== Rhodotorula toruloides Urea carboxylase / allophanate hydrolase (RHTO_01350) ==

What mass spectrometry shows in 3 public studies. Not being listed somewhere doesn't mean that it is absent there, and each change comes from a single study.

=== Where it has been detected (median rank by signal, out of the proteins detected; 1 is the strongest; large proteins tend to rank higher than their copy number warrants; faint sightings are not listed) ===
- cultured cells: rank 1300 of 2000 (1 study)

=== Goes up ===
- Rhodotorula toruloides CBS 14 cells grown in batch bioreactor cultures under nitrogen limitation | xylose vs glucose as sole carbon source | quantified only in xylose (n=3)
- Rhodotorula toruloides cells grown on xylose in batch bioreactors | adapted strain with 20 mmol/L H2O2 (171 h) vs parental strain without H2O2 (168 h), both in late stationary phase | 2.3-fold (n=3)